# Elongation factor 1-alpha (LOC100360413) in Rattus norvegicus [M0R757]

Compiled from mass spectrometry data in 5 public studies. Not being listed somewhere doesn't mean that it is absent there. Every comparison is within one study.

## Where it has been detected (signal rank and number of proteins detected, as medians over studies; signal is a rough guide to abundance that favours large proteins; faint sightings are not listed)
liver microtissues	#12 of 880 (1 study)
R28 cells	#32 of 4200 (1 study)
periodontal ligament	#35 of 600 (1 study)

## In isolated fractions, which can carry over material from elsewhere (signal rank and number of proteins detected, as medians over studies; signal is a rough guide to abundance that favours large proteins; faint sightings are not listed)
spleen, extracellular matrix extract	#17 of 480 (1 study)

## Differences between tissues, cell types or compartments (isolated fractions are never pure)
synaptic vesicle fraction vs synaptosome fraction [Rattus norvegicus brain]: 3.6x higher (n=3)